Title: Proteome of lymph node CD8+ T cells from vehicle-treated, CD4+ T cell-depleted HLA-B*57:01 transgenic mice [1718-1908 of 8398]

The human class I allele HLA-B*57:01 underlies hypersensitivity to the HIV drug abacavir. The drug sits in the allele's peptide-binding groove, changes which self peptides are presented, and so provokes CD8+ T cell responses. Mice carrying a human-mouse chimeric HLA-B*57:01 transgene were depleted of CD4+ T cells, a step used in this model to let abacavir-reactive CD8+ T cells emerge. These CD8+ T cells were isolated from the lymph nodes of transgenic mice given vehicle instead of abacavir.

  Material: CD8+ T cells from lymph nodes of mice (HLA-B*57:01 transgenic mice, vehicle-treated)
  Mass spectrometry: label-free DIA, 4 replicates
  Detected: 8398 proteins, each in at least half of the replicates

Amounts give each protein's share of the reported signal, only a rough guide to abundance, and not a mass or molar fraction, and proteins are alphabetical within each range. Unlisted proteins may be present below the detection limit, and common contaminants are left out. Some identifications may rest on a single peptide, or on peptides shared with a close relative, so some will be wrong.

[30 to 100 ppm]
  Aatf (Protein AATF) [Q9JKX4]
  Abcb7 (Iron-sulfur clusters transporter ABCB7, mitochondrial) [Q61102]
  Abi1 (Abl interactor 1) [Q8CBW3]
  Abi3 (ABI gene family member 3) [Q8BYZ1]
  Acat2 (Acetyl-CoA acetyltransferase, cytosolic) [Q8CAY6]
  Actbl2 (Beta-actin-like protein 2) [Q8BFZ3]
  Afg2a (ATPase family gene 2 protein homolog A) [Q3UMC0]
  Agfg1 (Arf-GAP domain and FG repeat-containing protein 1) [Q8K2K6]
  Ap2b1 (AP-2 complex subunit beta) [Q9DBG3]
  Ap2s1 (AP-2 complex subunit sigma) [P62743]
  Arfgap2 (ADP-ribosylation factor GTPase-activating protein 2) [Q99K28]
  Asah1 (Acid ceramidase) [Q9WV54]
  Aspscr1 (Tether containing UBX domain for GLUT4) [Q8VBT9]
  Asrgl1 (Isoaspartyl peptidase/L-asparaginase) [Q8C0M9]
  Atg12 (Ubiquitin-like protein ATG12) [Q9CQY1]
  Atp11c (Phospholipid-transporting ATPase 11C) [Q9QZW0]
  Atp1b1 (Sodium/potassium-transporting ATPase subunit beta-1) [P14094]
  Atp6v1b2 (V-type proton ATPase subunit B, brain isoform) [P62814]
  Atp6v1c1 (V-type proton ATPase subunit C 1) [Q9Z1G3]
  Babam2 (BRISC and BRCA1-A complex member 2) [Q8K3W0]
  Bin1 (Myc box-dependent-interacting protein 1) [O08539]
  Bola2 (BolA-like protein 2) [Q8BGS2]
  Bop1 (Ribosome biogenesis protein BOP1) [P97452]
  Brd3 (Bromodomain-containing protein 3) [Q8K2F0]
  Brd9 (Bromodomain-containing protein 9) [Q3UQU0]
  Bysl (Bystin) [O54825]
  Ccdc12 (Coiled-coil domain-containing protein 12) [Q8R344]
  Ccdc124 (Coiled-coil domain-containing protein 124) [Q9D8X2]
  Ccnk (Cyclin-K) [O88874]
  Cd2 (T-cell surface antigen CD2) [P08920]
  Cfdp1 (Craniofacial development protein 1) [O88271]
  Chmp1a (Charged multivesicular body protein 1a) [Q921W0]
  Chmp5 (Charged multivesicular body protein 5) [Q9D7S9]
  Chordc1 (Cysteine and histidine-rich domain-containing protein 1) [Q9D1P4]
  Cluh (Clustered mitochondria protein homolog) [Q5SW19]
  Clybl (Citramalyl-CoA lyase, mitochondrial) [Q8R4N0]
  Cmah (Cytidine monophosphate-N-acetylneuraminic acid hydroxylase) [Q61419]
  Cnot1 (CCR4-NOT transcription complex subunit 1) [Q6ZQ08]
  Commd2 (COMM domain-containing protein 2) [Q8BXC6]
  Cox6a1 (Cytochrome c oxidase subunit 6A1, mitochondrial) [P43024]
  Csde1 (Cold shock domain-containing protein E1) [Q91W50]
  Ctcf (Transcriptional repressor CTCF) [Q61164]
  Ctnnbl1 (Beta-catenin-like protein 1) [Q9CWL8]
  Cul4b (Cullin-4B) [A2A432]
  Cyb5r3 (NADH-cytochrome b5 reductase 3) [Q9DCN2]
  Dcaf8 (DDB1- and CUL4-associated factor 8) [Q8N7N5]
  Dctn1 (Dynactin subunit 1) [O08788]
  Ddx31 (ATP-dependent DNA helicase DDX31) [Q6NZQ2]
  Ddx41 (Probable ATP-dependent RNA helicase DDX41) [Q91VN6]
  Ddx42 (ATP-dependent RNA helicase DDX42) [Q810A7]
  Ddx56 (Probable ATP-dependent RNA helicase DDX56) [Q9D0R4]
  Dgkb (Diacylglycerol kinase beta) [Q6NS52]
  Dhfr (Dihydrofolate reductase) [P00375]
  Dnttip2 (Deoxynucleotidyltransferase terminal-interacting protein 2) [Q8R2M2]
  Dpf2 (Zinc finger protein ubi-d4) [Q61103]
  Dtymk (Thymidylate kinase) [P97930]
  Ecpas (Proteasome adapter and scaffold protein ECM29) [Q6PDI5]
  Edc3 (Enhancer of mRNA-decapping protein 3) [Q8K2D3]
  Elp1 (Elongator complex protein 1) [Q7TT37]
  Exosc5 (Exosome complex component RRP46) [Q9CRA8]
  Faf2 (FAS-associated factor 2) [Q3TDN2]
  Gclc (Glutamate--cysteine ligase catalytic subunit) [P97494]
  Gmds (GDP-mannose 4,6 dehydratase) [Q8K0C9]
  Gmip (GEM-interacting protein) [Q6PGG2]
  Gmppa (Mannose-1-phosphate guanylyltransferase regulatory subunit alpha) [Q922H4]
  Gmps (GMP synthase [glutamine-hydrolyzing]) [Q3THK7]
  Gtf2b (Transcription initiation factor IIB) [P62915]
  Gusb (Beta-glucuronidase) [P12265]
  Gyg1 (Glycogenin-1) [Q9R062]
  H2-Ab1 (H-2 class II histocompatibility antigen, A beta chain) [P14483]
  Herc4 (Probable E3 ubiquitin-protein ligase HERC4) [Q6PAV2]
  Hsdl1 (Inactive hydroxysteroid dehydrogenase-like protein 1) [Q8BTX9]
  Hsdl2 (Hydroxysteroid dehydrogenase-like protein 2) [Q2TPA8]
  Ilk (Scaffold protein ILK) [O55222]
  Ints3 (Integrator complex subunit 3) [Q7TPD0]
  Ipo4 (Importin-4) [Q8VI75]
  Iqgap2 (Ras GTPase-activating-like protein IQGAP2) [Q3UQ44]
  Irgm1 (Immunity-related GTPase family M protein 1) [Q60766]
  Kif18a (Kinesin-like protein KIF18A) [Q91WD7]
  Kif2a (Kinesin-like protein KIF2A) [P28740]
  Kpna6 (Importin subunit alpha-7) [O35345]
  Lamtor5 (Ragulator complex protein LAMTOR5) [Q9D1L9]
  Larp7 (La-related protein 7) [Q05CL8]
  Letmd1 (LETM1 domain-containing protein 1) [Q924L1]
  Lrch3 (DISP complex protein LRCH3) [Q8BVU0]
  Luc7l (Putative RNA-binding protein Luc7-like 1) [Q9CYI4]
  Macf1 (Microtubule-actin cross-linking factor 1, isoforms 1/2/3/4) [Q9QXZ0]
  Map1s (Microtubule-associated protein 1S) [Q8C052]
  Mcat (Malonyl-CoA-acyl carrier protein transacylase, mitochondrial) [Q8R3F5]
  Mios (GATOR2 complex protein MIOS) [Q8VE19]
  Mob3a (MOB kinase activator 3A) [Q8BSU7]
  Mrpl37 (Large ribosomal subunit protein mL37) [Q921S7]
  Mrpl47 (Large ribosomal subunit protein uL29m) [Q8K2Y7]
  Mrps17 (Small ribosomal subunit protein uS17m) [Q9CQE3]
  Mtr (Methionine synthase) [A6H5Y3]
  Myef2 (Myelin expression factor 2) [Q8C854]
  Myh4 (Myosin-4) [Q5SX39]
  Nans (N-acetylneuraminate-9-phosphate synthase) [Q99J77]
  Nckap1l (Nck-associated protein 1-like) [Q8K1X4]
  Ndufv2 (NADH dehydrogenase [ubiquinone] flavoprotein 2, mitochondrial) [Q9D6J6]
  Nfkb2 (Nuclear factor NF-kappa-B p100 subunit) [Q9WTK5]
  Ngly1 (Peptide-N(4)-(N-acetyl-beta-glucosaminyl)asparagine amidase) [Q9JI78]
  Nipsnap2 (Protein NipSnap homolog 2) [O55126]
  Nmi (N-myc-interactor) [O35309]
  Nop16 (Nucleolar protein 16) [Q9CPT5]
  Npepl1 (Probable aminopeptidase NPEPL1) [Q6NSR8]
  Nt5c3b (7-methylguanosine phosphate-specific 5'-nucleotidase) [Q3UFY7]
  Nt5dc1 (5'-nucleotidase domain-containing protein 1) [Q8C5P5]
  Nt5e (5'-nucleotidase) [Q61503]
  Ntan1 (Protein N-terminal asparagine amidohydrolase) [Q64311]
  Ntaq1 (Protein N-terminal glutamine amidohydrolase) [Q80WB5]
  Nubp2 (Cytosolic Fe-S cluster assembly factor NUBP2) [Q9R061]
  Nudt3 (Diphosphoinositol polyphosphate phosphohydrolase 1) [Q9JI46]
  Nup160 (Nuclear pore complex protein Nup160) [Q9Z0W3]
  Nup62 (Nuclear pore glycoprotein p62) [Q63850]
  Nup88 (Nuclear pore complex protein Nup88) [Q8CEC0]
  Parvg (Gamma-parvin) [Q9ERD8]
  Pbrm1 (Protein polybromo-1) [Q8BSQ9]
  Pcid2 (PCI domain-containing protein 2) [Q8BFV2]
  Pde2a (cGMP-dependent 3',5'-cyclic phosphodiesterase) [Q922S4]
  Pkn1 (Serine/threonine-protein kinase N1) [P70268]
  Pld3 (5'-3' exonuclease PLD3) [O35405]
  Polr2h (DNA-directed RNA polymerases I, II, and III subunit RPABC3) [Q923G2]
  Polr3c (DNA-directed RNA polymerase III subunit RPC3) [Q9D483]
  Polr3d (DNA-directed RNA polymerase III subunit RPC4) [Q91WD1]
  Ppp2r5c (Serine/threonine-protein phosphatase 2A 56 kDa regulatory subunit gamma isoform) [Q60996]
  Prpf4 (U4/U6 small nuclear ribonucleoprotein Prp4) [Q9DAW6]
  Prpf40a (Pre-mRNA-processing factor 40 homolog A) [Q9R1C7]
  Psmb6 (Proteasome subunit beta type-6) [Q60692]
  Psmd7 (26S proteasome non-ATPase regulatory subunit 7) [P26516]
  Ptges3 (Prostaglandin E synthase 3) [Q9R0Q7]
  Ptpa (Serine/threonine-protein phosphatase 2A activator) [P58389]
  Q8VE95 (UPF0598 protein C8orf82 homolog)
  Q9CRC3 (UPF0235 protein C15orf40 homolog)
  Rab8a (Ras-related protein Rab-8A) [P55258]
  Rbbp5 (Retinoblastoma-binding protein 5) [Q8BX09]
  Rbm28 (RNA-binding protein 28) [Q8CGC6]
  Rel (Proto-oncogene c-Rel) [P15307]
  Ripk2 (Receptor-interacting serine/threonine-protein kinase 2) [P58801]
  Ripk3 (Receptor-interacting serine/threonine-protein kinase 3) [Q9QZL0]
  Rnaseh2b (Ribonuclease H2 subunit B) [Q80ZV0]
  Rngtt (mRNA-capping enzyme) [O55236]
  Rnps1 (RNA-binding protein with serine-rich domain 1) [Q99M28]
  Rock1 (Rho-associated protein kinase 1) [P70335]
  Rpia (Ribose-5-phosphate isomerase) [P47968]
  Rpl7l1 (Large ribosomal subunit protein uL30-like 1) [Q9D8M4]
  Rrm1 (Ribonucleoside-diphosphate reductase large subunit) [P07742]
  Rrp7a (Ribosomal RNA-processing protein 7 homolog A) [Q9D1C9]
  Sart1 (U4/U6.U5 tri-snRNP-associated protein 1) [Q9Z315]
  Scyl1 (N-terminal kinase-like protein) [Q9EQC5]
  Sec31a (Protein transport protein Sec31A) [Q3UPL0]
  Serpina1b (Alpha-1-antitrypsin 1-2) [P22599]
  Serpinb1a (Leukocyte elastase inhibitor A) [Q9D154]
  Sf3a2 (Splicing factor 3A subunit 2) [Q62203]
  Sigmar1 (Sigma non-opioid intracellular receptor 1) [O55242]
  Slc25a24 (Mitochondrial adenyl nucleotide antiporter SLC25A24) [Q8BMD8]
  Slc3a2 (Amino acid transporter heavy chain SLC3A2) [P10852]
  Spag7 (Sperm-associated antigen 7) [Q7TNE3]
  Srp54 (Signal recognition particle subunit SRP54) [P14576]
  Ss18 (Protein SSXT) [Q62280]
  Stag1 (Cohesin subunit SA-1) [Q9D3E6]
  Strap (Serine-threonine kinase receptor-associated protein) [Q9Z1Z2]
  Stx7 (Syntaxin-7) [O70439]
  Supt6h (Transcription elongation factor SPT6) [Q62383]
  Surf4 (Surfeit locus protein 4) [Q64310]
  Tbc1d15 (TBC1 domain family member 15) [Q9CXF4]
  Tial1 (Nucleolysin TIAR) [P70318]
  Tle3 (Transducin-like enhancer protein 3) [Q08122]
  Tmem258 (Dolichyl-diphosphooligosaccharide--protein glycosyltransferase subunit TMEM258) [P61166]
  Tnpo3 (Transportin-3) [Q6P2B1]
  Tomm70 (Mitochondrial import receptor subunit TOM70) [Q9CZW5]
  Tpp1 (Tripeptidyl-peptidase 1) [O89023]
  Tradd (Tumor necrosis factor receptor type 1-associated DEATH domain protein) [Q3U0V2]
  Traf3ip3 (TRAF3-interacting JNK-activating modulator) [Q8C0G2]
  Trappc4 (Trafficking protein particle complex subunit 4) [Q9ES56]
  Trim21 (E3 ubiquitin-protein ligase TRIM21) [Q62191]
  Tspo (Translocator protein) [P50637]
  Uba5 (Ubiquitin-like modifier-activating enzyme 5) [Q8VE47]
  Ubqln2 (Ubiquilin-2) [Q9QZM0]
  Ubxn1 (UBX domain-containing protein 1) [Q922Y1]
  Uqcr10 (Cytochrome b-c1 complex subunit 9) [Q8R1I1]
  Usp3 (Ubiquitin carboxyl-terminal hydrolase 3) [Q91W36]
  Usp47 (Ubiquitin carboxyl-terminal hydrolase 47) [Q8BY87]
  Usp9x (Ubiquitin carboxyl-terminal hydrolase 9X) [P70398]
  Vcpip1 (Deubiquitinating protein VCPIP1) [Q8CDG3]
  Vps4a (Vacuolar protein sorting-associated protein 4A) [Q8VEJ9]
  Vwa5a (von Willebrand factor A domain-containing protein 5A) [Q99KC8]
  Wac (WW domain-containing adapter protein with coiled-coil) [Q924H7]
  Wdr75 (WD repeat-containing protein 75) [Q3U821]
  Wdr82 (WD repeat-containing protein 82) [Q8BFQ4]
  Ylpm1 (YLP motif-containing protein 1) [Q9R0I7]